## Rattus norvegicus Family with sequence similarity 174, member B (Fam174b) [A0ABK0LPV2]

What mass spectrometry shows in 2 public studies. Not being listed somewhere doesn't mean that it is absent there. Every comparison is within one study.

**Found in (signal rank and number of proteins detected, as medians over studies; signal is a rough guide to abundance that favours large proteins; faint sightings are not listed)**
- INS-1E cells — #3900 of 10000 (1 study)
- submandibular gland — #3000 of 4700 (1 study)

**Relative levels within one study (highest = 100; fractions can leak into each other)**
- fractions of INS-1E cells: membranes 100, whole 57, nucleus 14, cytoplasm 13

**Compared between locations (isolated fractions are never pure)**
- Rattus norvegicus INS-1E cells | cytoplasm vs total lysate | 5.8-fold lower (n=3)
- Rattus norvegicus INS-1E cells | nucleus vs total lysate | 4.3-fold lower (n=3)